Title: Fish oil feeding and lipids of normal rat colon

Rats were fed a diet containing fish oil or a diet without it, and normal colon tissue was collected. Fish oil supplies the long-chain omega-3 fatty acids eicosapentaenoic acid (20:5) and docosahexaenoic acid (22:6), which are taken up into tissue glycerolipids and phospholipids.

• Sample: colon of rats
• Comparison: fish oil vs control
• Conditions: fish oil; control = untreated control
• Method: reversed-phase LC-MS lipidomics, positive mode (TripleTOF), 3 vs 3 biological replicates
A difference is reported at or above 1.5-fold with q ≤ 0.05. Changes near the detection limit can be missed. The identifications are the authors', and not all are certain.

Of 264 compounds compared, 35 were higher and 20 lower in “fish oil” than in “control”.

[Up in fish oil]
Molecule	Fold
TG 58:11	75×
TG 56:11	73×
TG 56:10	50×
TG 60:12	28×
TG 56:9	18×
TG 54:8	17×
TG 55:7	17×
TG 58:10	15×
TG 52:7	13×
TG 60:11	12×
PC 40:9	8.7×
TG 58:9	8.6×
PE 36:5	6.9×
TG 56:8	6.9×
TG 54:7	6.4×
DG 32:6	6.3×
TG 58:8	6.2×
PC 42:11	5.1×
DG 40:8	4.8×
PC 38:7	4.5×
DG 40:7	4.5×
TG 62:13	4.5×
TG 56:7	4.4×
TG 60:10	4.3×
TG 52:6	4×
PC 37:6	3.8×
PE 38:7	3.8×
PE 40:6	3.4×
DG 38:6	3.1×
TG 53:6	3×
TG 53:7	2.9×
TG 57:7	2.6×
PC 42:10	2.6×
TG 49:0	2.5×
TG 58:7	2×

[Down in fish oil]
Molecule	Fold
TG 54:0	13×
DG 40:4	3.8×
LPC 22:4	3.6×
TG 54:5	3.5×
TG 54:4	3.4×
TG 42:0	3.3×
TG 48:3	3.2×
TG 58:5	2.8×
DG 30:2	2.8×
TG 44:1	2.7×
TG 46:1	2.7×
DG 26:0	2.5×
TG 46:2	2.5×
TG 54:3	2.4×
TG 56:5	2.4×
SM 34:1	2.2×
TG 52:4	2.2×
TG 48:2	2.2×
DG 36:2	2.2×
TG 50:3	2×

The largest increases are in highly unsaturated triacylglycerols (TG 58:11, TG 56:11, TG 56:10), together with phospholipids such as PC 40:9 and PE 36:5. These are consistent with omega-3 chains from the diet. Decreases are mostly in triacylglycerols with fewer double bonds, including the fully saturated TG 54:0. Whole colon can include some attached fat, and the lipids are annotated only by total carbons and double bonds.